# TG 18:1_18:2_21:0

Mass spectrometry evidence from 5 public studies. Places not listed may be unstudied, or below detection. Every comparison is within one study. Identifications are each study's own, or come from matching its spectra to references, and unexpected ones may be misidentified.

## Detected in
• liver (Mus musculus) | 2 studies
• blood plasma (Mus musculus) | 1 study
• inguinal adipose tissue (Mus musculus) | 1 study
• perigonadal adipose tissue (Mus musculus) | 1 study
• heart (Mus musculus) | 1 study
• liver tumor (Mus musculus) | 1 study

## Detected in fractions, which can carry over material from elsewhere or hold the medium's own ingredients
• heart, mitochondria (Mus musculus) | 1 study

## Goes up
• hepatocyte-specific Fitm2 knockout vs floxed control — liver of chow-fed mice — 1.9x (n=5)